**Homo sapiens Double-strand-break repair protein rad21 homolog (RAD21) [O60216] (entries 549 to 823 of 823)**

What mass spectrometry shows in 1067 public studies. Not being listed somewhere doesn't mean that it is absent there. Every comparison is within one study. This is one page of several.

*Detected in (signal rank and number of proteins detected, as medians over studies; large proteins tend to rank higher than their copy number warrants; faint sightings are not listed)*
bone marrow mesenchymal progenitor cells | rank 2200 of 3500 (1 study)
SK-MEL-239 cells | rank 2600 of 4700 (1 study)
RCC4 cells | rank 3000 of 6300 (1 study)
synovial fibroblasts | rank 2900 of 6000 (1 study)
A549-ACE2 cells (Homo sapiens with Severe acute respiratory syndrome-related coronavirus) | rank 2900 of 5700 (1 study)
foreskin fibroblasts | rank 3300 of 7200 (1 study)
SiHa cells (Homo sapiens with Human papillomavirus type 16) | rank 2400 of 3900 (1 study)
HFF-1 cells | rank 3300 of 7200 (2 studies, 2800 to 3800)
midbrain organoids | rank 3100 of 6300 (1 study)
iPSC-derived myoblasts | rank 2900 of 5700 (1 study)
Huh7 xenograft tumor (Homo sapiens with Mus musculus) | rank 2600 of 4400 (1 study)
organotypic epidermis | rank 3200 of 6700 (1 study)
skin fibroblasts | rank 2500 of 4300 (6 studies, 1600 to 3100)
bronchial epithelial cells (Homo sapiens with Severe acute respiratory syndrome-related coronavirus) | rank 2900 of 5400 (1 study)
granulosa cells | rank 2800 of 5200 (2 studies, 2600 to 3000)
bone marrow mesenchymal stromal cells | rank 3000 of 5800 (1 study)
skin organoid epidermis | rank 3300 of 7100 (1 study)
jejunal mucosa | rank 3200 of 6400 (1 study)
HFFF2 cells | rank 3300 of 6700 (1 study)
cardiac microtissue | rank 2300 of 3300 (1 study)
jejunal enterocytes | rank 3100 of 6200 (1 study)
HaCaT cells (Homo sapiens with Human alphaherpesvirus 1) | rank 3000 of 5800 (1 study)
BeWo b30 cells | rank 2500 of 4000 (1 study)
monocyte-derived mature dendritic cells (Homo sapiens with Human alphaherpesvirus 1) | rank 2500 of 3900 (1 study)
hepatocytes | rank 2900 of 5200 (2 studies, 2600 to 3200)
epidermis of skin equivalent | rank 2400 of 3700 (1 study)
microglia | rank 3400 of 7200 (1 study)
urinary bladder | rank 2700 of 4600 (1 study)
mesangial cells | rank 3400 of 6800 (1 study)
bronchial epithelial cells (Homo sapiens with Severe acute respiratory syndrome coronavirus 2) | rank 3000 of 5400 (1 study)
OVSAHO cells | rank 2900 of 5000 (1 study)
umbilical vein endothelial cells | rank 3100 of 5900 (3 studies, 2400 to 3800)
colon | rank 2800 of 4600 (4 studies, 2200 to 2900)
kidney cortex | rank 3200 of 6200 (1 study)
heart left ventricle | rank 3400 of 6800 (2 studies)
brain | rank 3100 of 5700 (2 studies, 3100 to 3200)
white matter | rank 3000 of 5200 (2 studies, 2400 to 3600)
imBMEP-A cells | rank 2500 of 3500 (1 study)
dermal fibroblasts | rank 3200 of 5900 (5 studies, 2400 to 3800)
primary hepatocytes | rank 3100 of 5400 (2 studies, 2900 to 3300)
liver | rank 3000 of 5000 (12 studies, middle half 2200 to 3600)
dentate gyrus | rank 3000 of 4900 (1 study)
bladder cancer cell lines | rank 3000 of 4900 (1 study)
pelvis | rank 3100 of 5400 (1 study)
stem cell-derived islets | rank 2900 of 4700 (1 study)
monocyte-derived mature dendritic cells (Homo sapiens with Human alphaherpesvirus 2) | rank 2700 of 3900 (1 study)
MDA-MB-415 cells | rank 2700 of 4000 (1 study)
coronary artery endothelial cells | rank 3000 of 4800 (2 studies, 2700 to 3300)
differentiated neural progenitor cells | rank 3400 of 5900 (1 study)
bone marrow mesenchymal stem cells | rank 3700 of 7100 (1 study)
mammary epithelial and breast cancer cell lines | rank 2900 of 4300 (1 study)
dermal lymphatic endothelial cells | rank 3100 of 4600 (1 study)
skull | rank 3200 of 5100 (1 study)
anterior lens capsule | rank 3300 of 5500 (1 study)
high-grade glioma | rank 3100 of 4600 (1 study)
BT40 cells | rank 3100 of 4600 (1 study)
osteoblasts | rank 3800 of 7100 (1 study)
blastocyst | rank 3500 of 5800 (1 study)
gingival fibroblasts (Homo sapiens with Human alphaherpesvirus 1) | rank 3300 of 5200 (1 study)
right atrium | rank 3300 of 5200 (1 study)
thoracic aorta | rank 3800 of 6800 (1 study)
esophagus | rank 3600 of 5900 (2 studies, 3300 to 3900)
HFF-1 cells (Homo sapiens with Human betaherpesvirus 5) | rank 3300 of 5100 (1 study)
IMR-90 cells | rank 4100 of 7500 (1 study)
interventricular septum | rank 3500 of 5400 (1 study)
cholangiocytes | rank 4100 of 7500 (1 study)
KM12C cells | rank 4200 of 6800 (1 study)
prefrontal cortex | rank 5100 of 8500 (1 study)
iPSC-derived dopaminergic neurons | rank 5200 of 8800 (1 study)

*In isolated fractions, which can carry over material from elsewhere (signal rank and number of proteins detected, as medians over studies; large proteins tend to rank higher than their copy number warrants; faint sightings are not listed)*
HEK293 cells, chromatin | rank 240 of 4500 (1 study)
glioblastoma cells, mitochondria-associated membranes | rank 380 of 7500 (1 study)
KBM-7 cells, chromatin | rank 280 of 3200 (1 study)
foreskin fibroblasts, nucleus | rank 390 of 4500 (1 study)
U2OS cells, chromatin | rank 350 of 3600 (2 studies, 150 to 560)
RPE1 cells, chromatin | rank 410 of 4600 (1 study)
Huh7 cells, nucleus | rank 400 of 4200 (1 study)
NCI-H358 tumoroids, extracellular matrix extract | rank 320 of 2500 (1 study)
fibroblasts, nucleus (Homo sapiens with Murine respirovirus) | rank 520 of 6600 (1 study)
fibroblasts, nucleus | rank 540 of 6600 (1 study)
BEAS-2B cells, nucleus | rank 410 of 3600 (1 study)
HEK293F cells, nucleus | rank 540 of 5100 (1 study)
MDA-MB-231 cells, nucleus | rank 620 of 4600 (1 study)
SU-DHL-5 cells, chromatin | rank 570 of 3400 (1 study)
HCT116 cells, nucleus | rank 520 of 2700 (3 studies, 490 to 940)
ARH-77 cells, cell surface | rank 540 of 2500 (1 study)
REH cells, nucleus | rank 400 of 1400 (1 study)
HEK293 cells, Sarkosyl-soluble fraction | rank 640 of 3300 (1 study)
HL-60 cells, nucleus | rank 450 of 1600 (2 studies, 390 to 510)
REH cells, cell surface | rank 590 of 2300 (1 study)
RS4;11 cells, cell surface | rank 640 of 2600 (1 study)
U2OS cells, microtubule-enriched residue | rank 680 of 2800 (1 study)
KOPN-8 cells, cell surface | rank 610 of 2100 (1 study)
SEM cells, cell surface | rank 650 of 2400 (1 study)
iPSC-derived cardiac fibroblast matrix, decellularized extracellular matrix | rank 1000 of 5700 (1 study)
HEK293 cells, nucleoplasm | rank 840 of 3700 (2 studies, 720 to 960)
AMO-1 cells, cell surface | rank 770 of 3000 (2 studies, 680 to 850)
kidney organoids, extracellular matrix | rank 880 of 3500 (1 study)
BLaER1 cells, chromatin | rank 1100 of 4800 (1 study)
RPMI 8226 cells, cell surface | rank 980 of 3400 (1 study)
engineered vascular tissue, ECM-enriched extract (guanidine) | rank 1600 of 7800 (1 study)
naive pluripotent stem cells, chromatin | rank 1500 of 5600 (1 study)
cerebral cortex, microvessels | rank 1700 of 6100 (1 study)

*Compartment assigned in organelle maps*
nucleus | NCI-H1568 cells, NCI-H1975 cells, NCI-H2009 cells, NCI-H727 cells, U2OS cells, HEK293 cells, SGBS adipocytes, iNeurons
chromatin | U2OS cells, THP-1 cells, CFBE41o- cells, A549 cells

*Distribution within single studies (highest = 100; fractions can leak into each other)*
embryoid bodies 100, induced pluripotent stem cells 89, foreskin fibroblasts 49
embryoid bodies 100, embryonic stem cells 87, foreskin fibroblasts 57
RS4;11 cells 100, ML-2 cells 98, ME-1 cells 91, PL-21 cells 91, down to SIG-M5 cells 39
SK-MEL-1 cells 100, RPMI-7951 cells 82, SH-4 cells 76, A375 cells 62, down to SK-MEL-3 cells 40
embryonic stem cells 100, 2102Ep cells 58, foreskin fibroblasts 35
induced pluripotent stem cells 100, iPSC-derived endothelial cells 15, HUVEC 14
PH5CH hepatocytes 100, HuH-1 cells 78, Hep3B cells 75, HLE cells 75, down to PLC/PRF/5 cells 47
AsPC-1 cells 100, SW1990 cells 68, HPAC cells 60, Panc 10.05 cells 59, down to PANC-1 cells 27
PH5CH cells 100, PH5CH-LTm cells 99, PH5CM-LTb1 cells 99, HuH-1 cells 79, down to PLC/PRF/5 cells 47
GIN8 cells 100, GIN28 cells 85, GIN31 cells 76, astrocytes 44
NIH:OVCAR-3 cells 100, CaOV3 cells 88, SK-OV-3 cells 81, ES-2 cells 75, down to JHOC-5 cells 48
fractions of neural stem cells: nucleus 100, whole 22, cytosol 17
NOMO-1 cells 100, K562 cells 77, MOLM-16 cells 36
fractions of HEK293T cells: whole 100, microsomes 62, REEP5-positive ER membrane vesicles 51
fractions of HEK293T cells: whole 100, SEC61b-positive ER membrane vesicles 57, microsomes 52

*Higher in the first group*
3D culture vs 2D culture [human C3A hepatocellular carcinoma cells]: 1.6× (n=3)
neoplastic parenchyma vs histologically healthy acinar parenchyma [microdissected parenchymal regions of pancreas from pancreatic ductal adenocarcinoma patients]: 1.6× (n=9)
MRPS27 knockout vs wild type [human HEK293 cells]: 1.6× (n=4)
MG132 vs untreated, in wild type [cytosolic fraction of human HEK293 cells]: 1.6× (n=3)
MG132 vs DMSO in complete medium [human HEK293T cells]: 1.5× (n=4)
MLN4924 vs DMSO in complete medium [human HEK293T cells]: 2.2× (n=4)
day 11 vs day 7 of culture [human hematopoietic stem cells cultured ex vivo]: 2.1× (n=4)
HCMV infection (48 h) vs mock, in ZAP knockout cells [human HFF-1 foreskin fibroblasts]: 1.6× (n=4)
day 1 vs day 0 of neuronal differentiation [H9 human embryonic stem cells differentiating into induced neurons by NGN2 induction]: 1.3× (n=2)
day 2 vs day 0 of neuronal differentiation [H9 human embryonic stem cells differentiating into induced neurons by NGN2 induction]: 1.4× (n=2)
day 4 vs day 0 of neuronal differentiation [H9 human embryonic stem cells differentiating into induced neurons by NGN2 induction]: 1.6× (n=2)
day 6 vs day 0 of neuronal differentiation [H9 human embryonic stem cells differentiating into induced neurons by NGN2 induction]: 1.6× (n=2)
day 12 vs day 0 of neuronal differentiation [H9 human embryonic stem cells differentiating into induced neurons by NGN2 induction]: 1.3× (n=2)
iPSC 201B7 vs parental dermal fibroblasts [human induced pluripotent stem cells 201B7 vs human dermal fibroblasts HDF1388 in culture]: 2.6× (n=3)
hepatocellular carcinoma tumor vs adjacent non-tumor tissue [liver tissue from patients with hepatocellular carcinoma]: 2.9× (n=124)
lymphocyte-rich hepatocellular carcinoma vs adjacent normal tissue [formalin-fixed paraffin-embedded liver tissue from patients with hepatocellular carcinoma]: 1.6× (n=13)
large cell neuroendocrine carcinoma vs adenocarcinoma [early-stage non-small cell lung cancer tumours]: 1.4× (n=10)
leiomyosarcoma vs undifferentiated pleomorphic sarcoma [formalin-fixed paraffin-embedded soft tissue sarcoma tumours from patients]: 2.2× (n=10)
periprosthetic joint infection vs non-infectious arthroplasty failure [sonicate fluid from arthroplasty components removed at revision surgery from people]: 1.8× (n=24)
TNF plus cycloheximide (24 h) vs before treatment [culture supernatant of human THP-1 cells]: 2.5× (n=4)

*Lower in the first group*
6 Gy irradiation (48 h) vs untreated, in PBRM1 knockout cells [human 1BR3-hTERT immortalized fibroblasts]: 1.4× (n=2)
22Rv1 prostate cancer cells vs benign RWPE-1 cells, both in MEM [human 22Rv1 prostate cancer cells vs human RWPE-1 benign prostate epithelial cells]: 1.5× (n=3)
bleomycin (60 ug/mL, 72 h) vs DMSO control [human A549 lung adenocarcinoma cells]: 1.8× (n=5)
cisplatin vs dimethylformamide vehicle [human A549 lung carcinoma cells]: 1.5× (n=5)
PRDX6 knockdown vs control siRNA [human A549 lung carcinoma cells]: 2.4× (n=3)
4 Gy ionizing radiation vs unirradiated, both PRDX6 knockdown [human A549 lung carcinoma cells]: 1.7× (n=3)
osteogenic induction for 14 days vs growth medium (day 0), mock control cells [human ASC/TERT1 adipose-derived mesenchymal stem cells carrying an empty vector]: 1.8× (n=3)
EBV infection (2 days) vs uninfected [primary B cells isolated from human peripheral blood and cultured]: 1.3× (n=3)
EBV infection (4 days) vs uninfected [primary B cells isolated from human peripheral blood and cultured]: 1.4× (n=3)
EBV infection (7 days) vs uninfected [primary B cells isolated from human peripheral blood and cultured]: 1.6× (n=3)
EBV infection (14 days) vs uninfected [primary B cells isolated from human peripheral blood and cultured]: 1.6× (n=3)
EBV infection (28 days) vs uninfected [primary B cells isolated from human peripheral blood and cultured]: 1.5× (n=3)
96 h after BCR stimulation vs before stimulation [primary chronic lymphocytic leukemia B cells from peripheral blood of patients, cultured ex vivo]: 1.5× (n=6)
cortical organoids (IDMA medium) vs undifferentiated iPSCs [10-week cortical organoids differentiated from human induced pluripotent stem cells vs human induced pluripotent stem cells (UCLiOO017-A-1 line)]: 3.3× (n=3)
cortical organoids (BrainPhys medium) vs undifferentiated iPSCs [10-week cortical organoids differentiated from human induced pluripotent stem cells vs human induced pluripotent stem cells (UCLiOO017-A-1 line)]: 8.2× (n=3)
3D bioreactor vs 2D plate culture, exomeres [conditioned medium of human DiFi colorectal cancer cells]: quantified only in Exomere 2D (n=3)
Q-VD-OPh vs DMSO vehicle [normal human epidermal keratinocytes cultured from neonatal foreskin]: 2.6× (n=3)
gefitinib-resistant HCC827/GR vs parental HCC827 [human HCC827 lung adenocarcinoma cells]: 1.5× (n=3)
cysteine-free medium vs complete medium (24 h) [human HEK293T cells]: 1.8× (n=4)
day 12 of hepatogenic differentiation vs day 0 undifferentiated [human induced pluripotent stem cells undergoing hepatogenic differentiation]: 2.6× (n=4)
ionizing radiation-induced senescence vs proliferating cells [human hTERT RPE-1 retinal pigment epithelial cells]: 4.1× (n=4)
replicative senescent vs proliferative [NP-40-insoluble fraction of human IMR90 lung fibroblasts]: 1.6× (n=4)
replicative senescent vs proliferative, both ATP-supplemented [NP-40-insoluble fraction of human IMR90 lung fibroblasts]: 1.7× (n=4)
Inflachromene (5 days) vs untreated [proliferative early-passage human IMR90 lung fibroblasts]: 2.9× (n=3)
serum starvation (0.01% FBS, 1 day) vs complete medium [proliferative early-passage human IMR90 lung fibroblasts]: 1.7× (n=3)
replicative senescence vs proliferative cells [human IMR90 lung fibroblasts]: 1.5× (n=4)
induced hepatocytes vs iPSCs, both control [induced hepatocytes differentiated from human iPSCs in culture vs human induced pluripotent stem cells]: 1.7× (n=5)
Ngn2-induced neurons (18 days) vs hiPSCs [human hiPSC-derived Ngn2-induced neurons vs human hiPSCs]: 2.4× (n=2)
day 8 vs day 0 of neuronal differentiation [H9 human embryonic stem cells differentiating into induced neurons by NGN2 induction]: 1.6× (n=2)
day 10 vs day 0 of neuronal differentiation [H9 human embryonic stem cells differentiating into induced neurons by NGN2 induction]: 1.7× (n=2)
9 days of differentiation vs undifferentiated iPSCs [human iPSC-derived NGN2-induced glial-free excitatory neurons (igNeurons) differentiated from iPSCs]: 3.3× (n=3)
day 7 of neuronal induction vs undifferentiated iPSCs [human iPSC-derived cells carrying doxycycline-inducible NGN2, cultured feeder-free]: 2.7× (n=3)
day 14 of neuronal induction vs undifferentiated iPSCs [human iPSC-derived cells carrying doxycycline-inducible NGN2, cultured feeder-free]: 2.8× (n=3)
day 60 vs day 5 of maturation, wild type [human iPSC-derived cardiomyocytes]: 2.5× (n=3)
day 60 vs day 5 of maturation, cTnC D65A mutant [human iPSC-derived cardiomyocytes]: 2.8× (n=3)
iPSC-derived endothelial cells (day 21) vs undifferentiated iPSCs [human iPSC-derived endothelial cells vs human induced pluripotent stem cells]: 5.9× (n=3)
day 17 of differentiation vs day 0 [human induced pluripotent stem cells differentiated into keratinocytes in culture]: 1.6× (n=5)
day 7 of neuronal differentiation vs undifferentiated iPSCs [human KOLF2.1J iPSCs differentiated into neurons in culture]: 1.5× (n=5)
day 10 of neuronal differentiation vs undifferentiated iPSCs [human KOLF2.1J iPSCs differentiated into neurons in culture]: 2.6× (n=5)
day 14 of neuronal differentiation vs undifferentiated iPSCs [human KOLF2.1J iPSCs differentiated into neurons in culture]: 3.4× (n=5)
day 21 of neuronal differentiation vs undifferentiated iPSCs [human KOLF2.1J iPSCs differentiated into neurons in culture]: 4.3× (n=5)
day 28 of neuronal differentiation vs undifferentiated iPSCs [human KOLF2.1J iPSCs differentiated into neurons in culture]: 6.3× (n=5)
HSV-1 (MOI 0.1, 5 days) vs mock infection [human iPSC-derived (KOLF2.1J) neurons differentiated for 21 days]: 1.5× (n=3)
day 13 of differentiation vs day 0 iPSCs [human Ff-I01 iPSCs differentiated into hepatocyte-like cells in 2D culture]: 1.6× (n=3)
day 17 of differentiation vs day 0 iPSCs [human Ff-I01 iPSCs differentiated into hepatocyte-like cells in 2D culture]: 1.7× (n=2)
day 21 of differentiation vs day 0 iPSCs [human Ff-I01 iPSCs differentiated into hepatocyte-like cells in 2D culture]: 2.4× (n=3)
imatinib-resistant ImR vs parental K562, both drug-free [human K562 chronic myeloid leukemia cells and their imatinib-resistant derivative ImR]: 1.6× (n=4)
50 µM forskolin (24 h) vs ethanol solvent control [human KGN granulosa tumor cells]: 1.6× (n=3)
differentiation day 4 (96 h) vs proliferating myoblasts (day -1) [immortalized human KM155C25 skeletal muscle satellite cells]: 1.3× (n=3)
10 nM R1881 vs ethanol vehicle [human LNCaP cells grown in charcoal-stripped serum medium]: 1.7× (n=3)
M2 macrophages vs monocytes [monocyte-derived myeloid cells from healthy human blood donors vs monocytes from healthy human blood donors]: 4.1× (n=3)
palbociclib (7 days) vs DMSO, in serum-containing medium [human MDA-MB-231 breast cancer cells]: 2.3× (n=2)
palbociclib (7 days) vs DMSO, serum-free medium for the last 24 h [human MDA-MB-231 breast cancer cells]: 2.3× (n=3)
formalin-fixed paraffin-embedded vs fresh frozen preservation [WHO grade I meningioma tumour tissue from patients]: 1.8× (n=8)
IGF1 supplementation vs none, day 5 of differentiation [primary human myotubes differentiated in culture from skeletal muscle myoblasts in serum-free medium]: 2× (n=4)
IGF1 supplementation vs none, day 7 of differentiation [primary human myotubes differentiated in culture from skeletal muscle myoblasts in serum-free medium]: 2× (n=4)
IGF1 supplementation vs none, day 8 of differentiation [primary human myotubes differentiated in culture from skeletal muscle myoblasts in serum-free medium]: 1.9× (n=4)
IGF1 supplementation vs none, day 9 of differentiation [primary human myotubes differentiated in culture from skeletal muscle myoblasts in serum-free medium]: 2.3× (n=4); this study has 2 more such comparisons
wheldone (1 µM, 24 h) vs DMSO [human OV231 ovarian cancer cells]: 1.5× (n=3)
wheldone (1 µM, 24 h) vs DMSO [human OVCAR3 ovarian cancer cells]: 1.5× (n=3)
PC3 prostate cancer cells vs benign RWPE-1 cells, both in MEM [human PC3 prostate cancer cells vs human RWPE-1 benign prostate epithelial cells]: 1.7× (n=3)
day 8 vs day 0 of neuronal induction, 2D culture [human ReNcell neural stem cells differentiated into neurons]: 1.4× (n=2)
day 18 vs day 0 of neuronal induction, 2D culture [human ReNcell neural stem cells differentiated into neurons]: 1.8× (n=2)
palbociclib 6 days vs 2 days [human RPE1 cells arrested in G1 with palbociclib]: 1.4× (n=3)
palbociclib alone (enlarged) vs palbociclib plus Torin1 for 6 days [human RPE1 cells arrested in G1 with palbociclib]: 1.4× (n=3)
enlarged cells vs contact-inhibited cells, both in palbociclib for 6 days [human RPE1 cells arrested in G1 with palbociclib]: 1.3× (n=3)
differentiated vs undifferentiated, wild type [human SH-SY5Y neuroblastoma cells]: 1.5× (n=3)
FT671 vs DMSO, undifferentiated [human SH-SY5Y neuroblastoma cells]: 1.7× (n=3)
differentiation for 10 days vs undifferentiated, wild type [human SH-SY5Y neuroblastoma cells]: 2.3× (n=3)
MZ1-resistant vs parental [human SUM159 breast cancer cells]: 1.6× (n=4)
day 90 vs day 60 [intact dorsal forebrain-enriched telencephalic organoids grown from human H9 embryonic stem cells]: 1.4× (n=3)
PMA-differentiated M0 macrophages vs undifferentiated THP-1 monocytes [PMA-differentiated human THP-1 macrophages vs human THP-1 cells]: 1.7× (n=3)
DON vs untreated [human U937 promonocytic cells]: 1.3× (n=3)
DON plus prostratin vs untreated [human U937 promonocytic cells]: 1.4× (n=3)
TBXT-inhibiting DARPin D4 vs control DARPin E3_5, both with non-targeting sgRNA [human UM-Chor1 chordoma cells expressing Cas9]: 1.5× (n=3)
aging vs control [human WI-38 fibroblast cells]: 2.7×

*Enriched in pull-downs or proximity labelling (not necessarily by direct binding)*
ARNTL pull-down vs IgG, enzalutamide-resistant 42D cells [RIME pull-downs from human 42D enzalutamide-resistant prostate cancer cells]: 3× (n=4)
nanoparticle set A enrichment vs no nanoparticles [human cerebrospinal fluid peptides in the flow-through of mixed-mode anion exchange glycopeptide enrichment]: quantified only in Nanoparticle A (n=2)
guanidine-extracted ECM-enriched fraction vs tissue lysis buffer soluble fraction [engineered vascular tissues (fibrin-based 3D hydrogels) from primary human aortic smooth muscle cells, deglycosylated]: 5.2× (n=7)
RING1B pull-down vs IgG control, cycling cells [anti-RING1B pull-downs from human fibroblasts vs anti-IgG pull-downs from human fibroblasts]: quantified only in Cycling RING1B (n=3)
BirA-ADAR1 p110 EAA mutant vs BirA-GFP, untreated [BioID proximity-labeling pull-downs from human Flp-In T-REx 293 cells]: quantified only in p110 EAA untreated (n=3)
BirA-ADAR1 p110 EAA mutant vs BirA-GFP, both interferon alpha 2a treated [BioID proximity-labeling pull-downs from human Flp-In T-REx 293 cells]: quantified only in p110 EAA IFN (n=3)
BirA-ADAR1 p110 EAA mutant vs BirA-GFP, both poly(I:C) treated [BioID proximity-labeling pull-downs from human Flp-In T-REx 293 cells]: quantified only in p110 EAA poly(I:C) (n=3)
SRBD1-HA pull-down vs parental cells without HA tag [anti-HA pull-downs from formaldehyde-crosslinked human HAP1 cells]: 3.2× (n=4)
YFP-STAG2 exon 32 included pull-down vs untransfected mock pull-down [GFP-TRAP pull-downs from human HCT116 OsTIR cells]: quantified only in STAG2 ex32+ (n=3)
YFP-STAG2 exon 32 deleted pull-down vs untransfected mock pull-down [GFP-TRAP pull-downs from human HCT116 OsTIR cells]: quantified only in STAG2 ex32 delta (n=3)
tLT330-BirA*Flag pull-down vs BirA*Flag alone [streptavidin pull-downs from human HEK293 cells]: 3.2× (n=3)
BmTyr with Cu labeling vs untransfected [human HEK293T cells, nucleus proximity-labeling samples]: 13× (n=3)
MAFG miniTurbo pull-down (DMSO) vs NLS-miniTurbo control [streptavidin pull-downs of biotinylated proteins from human HEK293T cells expressing miniTurbo fusions]: quantified only in MAFG DMSO (n=2)
ARNTL pull-down vs IgG, cells in FBS [RIME pull-downs from human LNCaP prostate cancer cells]: 3.3× (n=4)
ARNTL pull-down vs IgG, cells treated with enzalutamide for 48 h [RIME pull-downs from human LNCaP prostate cancer cells]: 2.9× (n=4)
ERα-Flag BAR without doxycycline vs with doxycycline (ERα-Flag silenced) [anti-Flag BAR pull-downs from human MCF7-Tet-Off cells with inducible ERα-Flag]: 3.5× (n=3)
ERα BAR vs no-primary-antibody control [BAR pull-downs from human MCF7 cells]: 4.7× (n=3)
TRIM24 pull-down vs IgG [RIME pull-downs from human MCF-7 cells]: quantified only in MCF-7 TRIM24 (n=4)
UVC-irradiated EdU-labelled vs non-irradiated EdU-labelled [anti-EdU/streptavidin pull-downs of repaired chromatin from hTert-immortalised human skin fibroblasts]: 3.2× (n=3)
UVC-irradiated EdU-labelled vs UVC-irradiated unlabelled [anti-EdU/streptavidin pull-downs of repaired chromatin from hTert-immortalised human skin fibroblasts]: 4.5× (n=3)
TurboID-TAp53β pull-down vs TurboID alone [streptavidin pull-downs from human U2OS Flp-In T-REx cells expressing TurboID fusions, induced with tetracycline for 24 h]: 3.2× (n=3)
TurboID-Δ40p53α pull-down vs TurboID alone [streptavidin pull-downs from human U2OS Flp-In T-REx cells expressing TurboID fusions, induced with tetracycline for 24 h]: 4.8× (n=3)
surface-biotinylated capture vs control capture, normoxia [streptavidin pull-downs from human U87MG glioma cells]: quantified only in Surface normoxia (n=3)
endocytosed biotinylated capture vs control capture, normoxia [streptavidin pull-downs from human U87MG glioma cells]: quantified only in Endocytosed normoxia (n=3)
SUMO2/3 pull-down vs IgG control pull-down, vehicle-treated [RIME chromatin pull-downs from human VCaP cells]: 17× (n=3)

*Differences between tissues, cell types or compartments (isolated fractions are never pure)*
embryonal carcinoma cells vs foreskin fibroblasts [Homo sapiens]: 1.8× higher (n=3)
blood outgrowth endothelial cells vs umbilical vein endothelial cells, both untreated [Homo sapiens]: 1.9× lower (n=3)
cancer-associated fibroblasts vs cancer cell lines [Homo sapiens]: 1.8× lower (n=3)
nucleus vs cytosol, resting cells [Homo sapiens CD4+ T cells]: 6.5× higher (n=3)
isolated cerebral vessels vs bulk cortical tissue [cortical brain tissue of healthy adult humans]: 3.3× higher (n=4)
nucleus vs cytoplasm in mock-infected cells [Homo sapiens cultured cells]: 65× higher (n=4)
embryonic stem cells vs foreskin fibroblasts [Homo sapiens]: 2.9× higher (n=3)
fibroblasts vs iPSCs [Homo sapiens]: 1.8× lower (n=3)
foreskin fibroblasts vs H9 embryonic stem cells [Homo sapiens]: 1.5× lower (n=3)
foreskin fibroblasts vs HS980 embryonic stem cells [Homo sapiens]: 1.7× lower (n=3)
nuclear vs cytoplasmic fraction, mock-infected [Homo sapiens foreskin fibroblasts]: 27× higher (n=3)
nuclear fraction vs cytoplasmic fraction [Homo sapiens HEK293F cells]: 22× higher (n=4)
microsomes vs cell lysate [human HEK293T cells expressing cleavable epitope-tagged REEP5]: 1.7× lower (n=3)
microsomes vs cell lysate [human HEK293T cells expressing cleavable epitope-tagged SEC61b]: 2× lower (n=3)
HepG2 cells vs PH5CH hepatocytes [Homo sapiens]: 1.5× lower (n=3)
HT-29 cells vs iPSCs [Homo sapiens]: 1.3× higher (n=3)
HUVECs vs iPSCs [Homo sapiens]: 5.8× lower (n=3)
neurites vs somata, wild-type ZNF804A [Homo sapiens iPSC-derived cortical neurons]: 2.5× lower (n=5)
KURAMOCHI vs NIHOVCAR3 cells [Homo sapiens]: 1.5× lower (n=6)
CD44-negative GLAST-negative oligodendrocyte-like cells vs CD44-positive GLAST-positive astrocyte-like cells [sorted cells of the IDH1-mutant astrocytoma-derived line LGG275 after growth factor withdrawal]: 1.7× higher (n=3)
nucleus vs whole cell input [human neural stem cells]: 4.3× higher (n=4)
nucleus vs cytosol [human neural stem cells]: 5.8× higher (n=4)
hSYN1::dTomato+ neurons vs SOX2::EGFP+ progenitors at day 40 [Homo sapiens]: 1.8× lower (n=3)
hSYN1::dTomato+ neurons vs SOX2::EGFP+ progenitors at day 60 [Homo sapiens]: 1.4× lower (n=3)
PC3 vs 22RV1 cells, both vehicle controls in full medium [Homo sapiens]: 2.3× higher (n=2)
SCC-25 cells vs HSC-6 cells [Homo sapiens]: 1.6× lower (n=3)
skull vs vertebra [Homo sapiens]: 1.5× lower (n=15)

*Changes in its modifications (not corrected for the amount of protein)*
S153 phosphorylation (O60216): 10 µM ALGERNON (72 h) vs untreated [human U251 glioblastoma cells]: 1.8× higher (n=4)
S175 phosphorylation (O60216): USP7 inhibitor (4 h) vs untreated [human retinal pigment epithelial cells]: 1.7× higher (n=2)
S175 phosphorylation (O60216): MRTX1257 (72 h) vs DMSO [human SW837 colorectal cancer cells]: 1.4× lower (n=4)
S200 phosphorylation (O60216): vvDD-IL2 vaccinia virus infection vs mock [human PANC-1 pancreatic carcinoma cells]: 1.4× higher (n=4)
S545 phosphorylation (O60216): vvDD-IL2 vaccinia virus infection vs mock [human PANC-1 pancreatic carcinoma cells]: 1.3× higher (n=4)
Y211 phosphotyrosine (O60216): BTK L528W vs wild-type BTK, both DMSO-treated [human TMD8 lymphoma cells expressing BTK]: 1.5× higher (n=2)
Y211 phosphotyrosine (O60216): pirtobrutinib vs DMSO in wild-type BTK cells [human TMD8 lymphoma cells expressing BTK]: 1.5× higher (n=2)
Y211 phosphotyrosine (O60216): pirtobrutinib vs DMSO in BTK L528W cells [human TMD8 lymphoma cells expressing BTK]: 1.6× higher (n=3)